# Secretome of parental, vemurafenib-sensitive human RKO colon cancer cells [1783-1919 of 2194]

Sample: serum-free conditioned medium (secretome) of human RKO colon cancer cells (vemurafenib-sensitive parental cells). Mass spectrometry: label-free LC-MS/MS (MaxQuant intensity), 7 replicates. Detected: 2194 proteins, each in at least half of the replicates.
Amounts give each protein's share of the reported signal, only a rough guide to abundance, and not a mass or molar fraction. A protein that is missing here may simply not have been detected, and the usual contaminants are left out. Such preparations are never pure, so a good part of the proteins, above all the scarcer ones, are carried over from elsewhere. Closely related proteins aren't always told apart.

| symbol | name | amount (ppm) | found in | known location |
| --- | --- | --- | --- | --- |
| AP1B1 | AP-1 complex subunit beta-1 | 9.4 | 7/7 | Golgi and cytoplasmic vesicle |
| GLCE | D-glucuronyl C5-epimerase | 9.3 | 5/7 | Golgi |
| RBPJ | Recombining binding protein suppressor of hairless | 9.3 | 7/7 | nucleus and cytoplasm |
| UGGT1 | UDP-glucose:glycoprotein glucosyltransferase 1 | 9.3 | 5/7 | endoplasmic reticulum |
| CLEC3B | Tetranectin | 9.3 | 6/7 | secreted |
| PPP4R2 | Serine/threonine-protein phosphatase 4 regulatory subunit 2 | 9.3 | 6/7 | cytoplasm and cytoskeleton |
| ACAT1 | Acetyl-CoA acetyltransferase, mitochondrial | 9.3 | 7/7 | mitochondrion |
| MYO1C | Unconventional myosin-Ic | 9.3 | 7/7 | cytoplasm and nucleus |
| GNA11 | Guanine nucleotide-binding protein subunit alpha-11 | 9.3 | 6/7 | cell membrane and cytoplasm |
| RPA3 | Replication protein A 14 kDa subunit | 9.2 | 6/7 | nucleus |
| ELP1 | Elongator complex protein 1 | 9.2 | 6/7 | cytoplasm and nucleus |
| MSRA | Mitochondrial peptide methionine sulfoxide reductase | 9.2 | 5/7 | mitochondrion and cytoplasm |
| AP1S1 | AP-1 complex subunit sigma-1A | 9.2 | 7/7 | Golgi and cytoplasmic vesicle membrane |
| ANXA6 | Annexin A6 | 9.1 | 7/7 | cytoplasm and melanosome |
| SEMA3C | Semaphorin-3C | 9.1 | 5/7 | secreted |
| MMP11 | Stromelysin-3 | 9.1 | 7/7 | secreted and extracellular space |
| MAPK9 | Mitogen-activated protein kinase 9 | 9.1 | 7/7 | cytoplasm and nucleus |
| PAK1IP1 | p21-activated protein kinase-interacting protein 1 | 9.1 | 5/7 | nucleus and nucleolus |
| UBE2G1 | Ubiquitin-conjugating enzyme E2 G1 | 9.1 | 7/7 |  |
| RPS5 | Small ribosomal subunit protein uS7 | 9.1 | 6/7 | cytoplasm and nucleus |
| PSMD9 | 26S proteasome non-ATPase regulatory subunit 9 | 9 | 5/7 |  |
| FARSA | Phenylalanine--tRNA ligase alpha subunit | 9 | 6/7 | cytoplasm |
| SSU72 | RNA polymerase II subunit A C-terminal domain phosphatase SSU72 | 9 | 6/7 | nucleus and cytoplasm |
| DNAJC9 | DnaJ homolog subfamily C member 9 | 8.9 | 7/7 | nucleus and cytoplasm |
| NAA20 | N-alpha-acetyltransferase 20 | 8.9 | 6/7 | cytoplasm and nucleus |
| SOD2 | Superoxide dismutase [Mn], mitochondrial | 8.8 | 5/7 | mitochondrion |
| TSPAN14 | Tetraspanin-14 | 8.8 | 7/7 | cell membrane |
| SLC16A3 | Monocarboxylate transporter 4 | 8.8 | 5/7 | cell membrane and basolateral cell membrane |
| MCCC2 | Methylcrotonoyl-CoA carboxylase beta chain, mitochondrial | 8.8 | 6/7 | mitochondrion |
| TTC1 | Tetratricopeptide repeat protein 1 | 8.8 | 6/7 |  |
| UBE2R2 | Ubiquitin-conjugating enzyme E2 R2 | 8.8 | 7/7 |  |
| SPAG9 | C-Jun-amino-terminal kinase-interacting protein 4 | 8.8 | 5/7 | cytoplasm and perinuclear region |
| SNX3 | Sorting nexin-3 | 8.8 | 6/7 | early endosome and cytoplasmic vesicle |
| JCHAIN | Immunoglobulin J chain | 8.8 | 7/7 | secreted |
| DIABLO | Diablo IAP-binding mitochondrial protein | 8.8 | 6/7 | mitochondrion and cytoplasm |
| NLE1 | Notchless protein homolog 1 | 8.8 | 5/7 | nucleus and nucleolus |
| PTGES2 | Prostaglandin E synthase 2 | 8.7 | 5/7 | Golgi and cytoplasm |
| BIN1 | Myc box-dependent-interacting protein 1 | 8.7 | 5/7 | nucleus and cytoplasm |
| TRMT112 | Multifunctional methyltransferase subunit TRM112-like protein | 8.6 | 6/7 | nucleus and nucleoplasm |
| CIRBP | Cold-inducible RNA-binding protein | 8.6 | 5/7 | nucleus and nucleoplasm |
| DCTPP1 | dCTP pyrophosphatase 1 | 8.6 | 6/7 | mitochondrion and nucleus |
| POLE3 | DNA polymerase epsilon subunit 3 | 8.6 | 6/7 | nucleus |
| FERMT1 | Fermitin family homolog 1 | 8.6 | 6/7 | cytoplasm and cytoskeleton |
| EPS15L1 | Epidermal growth factor receptor substrate 15-like 1 | 8.5 | 7/7 | cell membrane and nucleus |
| CARHSP1 | Calcium-regulated heat-stable protein 1 | 8.4 | 7/7 | cytoplasm and p-body |
| HGH1 | Protein HGH1 homolog | 8.4 | 6/7 |  |
| RAB8A | Ras-related protein Rab-8A | 8.4 | 7/7 | cell membrane and Golgi |
| UBFD1 | Ubiquitin domain-containing protein UBFD1 | 8.4 | 6/7 |  |
| PPP1R2B/PPP1R2 | Protein phosphatase inhibitor 2 family member B | 8.4 | 7/7 |  |
| RPN1 | Dolichyl-diphosphooligosaccharide--protein glycosyltransferase subunit 1 | 8.3 | 7/7 | endoplasmic reticulum and melanosome |
| TOP2B | DNA topoisomerase 2-beta | 8.3 | 7/7 | nucleus and nucleolus |
| SLC4A1AP | Kanadaptin | 8.3 | 5/7 | nucleus and cytoplasm |
| GLT8D1 | Glycosyltransferase 8 domain-containing protein 1 | 8.2 | 7/7 | membrane |
| PHF6 | PHD finger protein 6 | 8.2 | 6/7 | nucleus and nucleolus |
| PCDHGA10 | Protocadherin gamma-A10 | 8.2 | 7/7 | cell membrane |
| ENAH | Protein enabled homolog | 8.2 | 5/7 | cytoplasm and cytoskeleton |
| EMG1 | Ribosomal RNA small subunit methyltransferase NEP1 | 8.2 | 5/7 | nucleus and nucleolus |
| NHLRC2 | NHL repeat-containing protein 2 | 8.1 | 7/7 | cytoplasm and cytosol |
| CBFB | Core-binding factor subunit beta | 8.1 | 5/7 | nucleus |
| RPL3 | Large ribosomal subunit protein uL3 | 8 | 7/7 | nucleus and nucleolus |
| PRTFDC1 | Phosphoribosyltransferase domain-containing protein 1 | 7.9 | 6/7 |  |
| NUCB2 | Nucleobindin-2 | 7.9 | 7/7 | Golgi and membrane |
| PPIE | Peptidyl-prolyl cis-trans isomerase E | 7.8 | 4/7 | nucleus |
| CHMP4B | Charged multivesicular body protein 4b | 7.8 | 6/7 | cytoplasm and cytosol |
| DCTN4 | Dynactin subunit 4 | 7.8 | 6/7 | cytoplasm and cytoskeleton |
| TYMP | Thymidine phosphorylase | 7.8 | 6/7 |  |
| RABGGTB | Geranylgeranyl transferase type-2 subunit beta | 7.8 | 6/7 |  |
| CPSF1 | Cleavage and polyadenylation specificity factor subunit 1 | 7.8 | 7/7 | nucleus and nucleoplasm |
| GCHFR | GTP cyclohydrolase 1 feedback regulatory protein | 7.8 | 5/7 | nucleus and cytoplasm |
| PDS5B | Sister chromatid cohesion protein PDS5 homolog B | 7.7 | 5/7 | nucleus |
| CPA4 | Carboxypeptidase A4 | 7.7 | 4/7 | secreted |
| MPZL1 | Myelin protein zero-like protein 1 | 7.7 | 5/7 | membrane |
| CDK1 | Cyclin-dependent kinase 1 | 7.7 | 7/7 | nucleus and cytoplasm |
| SEMA3F | Semaphorin-3F | 7.6 | 6/7 | secreted |
| TNFRSF21 | Tumor necrosis factor receptor superfamily member 21 | 7.6 | 7/7 | cell membrane |
| BABAM1 | BRISC and BRCA1-A complex member 1 | 7.6 | 6/7 | cytoplasm and nucleus |
| AFDN | Afadin | 7.5 | 4/7 | cell junction and adherens junction |
| MVD | Diphosphomevalonate decarboxylase | 7.5 | 6/7 | cytoplasm |
| ATAD3C/ATAD3B/ATAD3A | ATPase family AAA domain-containing protein 3C | 7.5 | 6/7 |  |
| TTYH3 | Protein tweety homolog 3 | 7.5 | 6/7 | cell membrane |
| KIAA0319L | Dyslexia-associated protein KIAA0319-like protein | 7.5 | 5/7 | cytoplasmic granule membrane and Golgi |
| HSD17B10 | 3-hydroxyacyl-CoA dehydrogenase type-2 | 7.4 | 5/7 | mitochondrion |
| PAF1 | RNA polymerase II-associated factor 1 homolog | 7.3 | 6/7 | nucleus |
| MST1 | Hepatocyte growth factor-like protein | 7.3 | 6/7 | secreted |
| APIP | Methylthioribulose-1-phosphate dehydratase | 7.3 | 5/7 | cytoplasm |
| ADAR | Double-stranded RNA-specific adenosine deaminase | 7.3 | 5/7 | cytoplasm and nucleus |
| ADAM15 | Disintegrin and metalloproteinase domain-containing protein 15 | 7.3 | 5/7 | endomembrane system and cell junction |
| GFER | FAD-linked sulfhydryl oxidase ALR | 7.2 | 5/7 | mitochondrion and cytoplasm |
| AHCYL1/AHCYL2 | S-adenosylhomocysteine hydrolase-like protein 1 | 7.2 | 7/7 | endoplasmic reticulum and cytoplasm |
| HAL | Histidine ammonia-lyase | 7.2 | 5/7 |  |
| SEC14L4 | SEC14-like protein 4 | 7.2 | 6/7 |  |
| RARRES1 | Retinoic acid receptor responder protein 1 | 7.2 | 7/7 | membrane and secreted |
| MICA | MHC class I polypeptide-related sequence A | 7.1 | 5/7 | cell membrane and cytoplasm |
| VPS4B | Vacuolar protein sorting-associated protein 4B | 7.1 | 6/7 | late endosome membrane |
| HDGFL2 | Hepatoma-derived growth factor-related protein 2 | 7.1 | 6/7 | nucleus and cytoplasm |
| SRSF9 | Serine/arginine-rich splicing factor 9 | 6.9 | 6/7 | nucleus |
| ZRANB2 | Zinc finger Ran-binding domain-containing protein 2 | 6.9 | 6/7 | nucleus |
| RRM2 | Ribonucleoside-diphosphate reductase subunit M2 | 6.9 | 5/7 | cytoplasm and nucleus |
| THRAP3 | Thyroid hormone receptor-associated protein 3 | 6.9 | 5/7 | nucleus and nucleoplasm |
| BAIAP2 | BAR/IMD domain-containing adapter protein 2 | 6.9 | 4/7 | cytoplasm and membrane |
| CPSF3 | Cleavage and polyadenylation specificity factor subunit 3 | 6.9 | 5/7 | nucleus |
| LSM1 | U6 snRNA-associated Sm-like protein LSm1 | 6.8 | 4/7 | cytoplasm and p-body |
| POLR1A | DNA-directed RNA polymerase I subunit RPA1 | 6.8 | 6/7 | nucleus and nucleolus |
| MCMBP | Mini-chromosome maintenance complex-binding protein | 6.8 | 6/7 | nucleus |
| XRCC4 | DNA repair protein XRCC4 | 6.8 | 6/7 | nucleus and chromosome |
| CCDC80 | Coiled-coil domain-containing protein 80 | 6.8 | 6/7 | secreted and extracellular space |
| GPD1L | Glycerol-3-phosphate dehydrogenase 1-like protein | 6.8 | 7/7 | cytoplasm |
| GTF2F1 | General transcription factor IIF subunit 1 | 6.8 | 6/7 | nucleus |
| MAPKAPK3/MAPKAPK2 | MAP kinase-activated protein kinase 3 | 6.7 | 5/7 | nucleus and cytoplasm |
| CHM | Rab proteins geranylgeranyltransferase component A 1 | 6.7 | 5/7 | cytoplasm and cytosol |
| WDR45B | WD repeat domain phosphoinositide-interacting protein 3 | 6.7 | 6/7 | preautophagosomal structure and lysosome |
| WASF2 | Actin-binding protein WASF2 | 6.7 | 5/7 | cytoplasm and cytoskeleton |
| MAPK12/MAPK13 | Mitogen-activated protein kinase 12 | 6.6 | 5/7 | cytoplasm and nucleus |
| PRRC2C | Protein PRRC2C | 6.6 | 7/7 | cytoplasm and stress granule |
| RMDN1 | Regulator of microtubule dynamics protein 1 | 6.6 | 6/7 | cytoplasm and cytoskeleton |
| MEAK7 | MTOR-associated protein MEAK7 | 6.6 | 6/7 | membrane and cytoplasm |
| SMNDC1 | Survival of motor neuron-related-splicing factor 30 | 6.5 | 6/7 | nucleus and cajal body |
| UBXN1 | UBX domain-containing protein 1 | 6.5 | 6/7 | cytoplasm |
| ACADM | Medium-chain specific acyl-CoA dehydrogenase, mitochondrial | 6.5 | 5/7 | mitochondrion |
| MMP3 | Stromelysin-1 | 6.5 | 4/7 | secreted and extracellular space |
| ITGA5 | Integrin alpha-5 | 6.5 | 7/7 | cell membrane and cell junction |
| SMARCA5 | SWI/SNF-related matrix-associated actin-dependent regulator of chromatin subfamily A member 5 | 6.4 | 6/7 | nucleus and chromosome |
| DMBT1 | Scavenger receptor cysteine-rich domain-containing protein DMBT1 | 6.4 | 5/7 | secreted |
| TOM1L1 | TOM1-like protein 1 | 6.4 | 5/7 | Golgi and endosome membrane |
| UBXN7 | UBX domain-containing protein 7 | 6.4 | 7/7 | nucleus |
| FAM50A | Protein FAM50A | 6.3 | 6/7 | nucleus |
| SUMO3 | Small ubiquitin-related modifier 3 | 6.3 | 5/7 | cytoplasm and nucleus |
| AGO1 | Protein argonaute-1 | 6.3 | 6/7 | cytoplasm and p-body |
| DNAJC3 | DnaJ homolog subfamily C member 3 | 6.3 | 4/7 | endoplasmic reticulum |
| NEDD4L | E3 ubiquitin-protein ligase NEDD4-like | 6.2 | 7/7 | cytoplasm and Golgi |
| RPL27 | Large ribosomal subunit protein eL27 | 6.2 | 7/7 | cytoplasm and cytosol |
| PAAF1 | Proteasomal ATPase-associated factor 1 | 6.2 | 5/7 |  |
| STAMBP | STAM-binding protein | 6.2 | 5/7 | nucleus and membrane |
| UNC119B | Protein unc-119 homolog B | 6.2 | 5/7 | cell projection and cilium |
| LFNG | Beta-1,3-N-acetylglucosaminyltransferase lunatic fringe | 6.1 | 4/7 | Golgi |
| SPIN1 | Spindlin-1 | 6.1 | 4/7 | nucleus and nucleolus |
| GPR180 | Integral membrane protein GPR180 | 6.1 | 7/7 | membrane |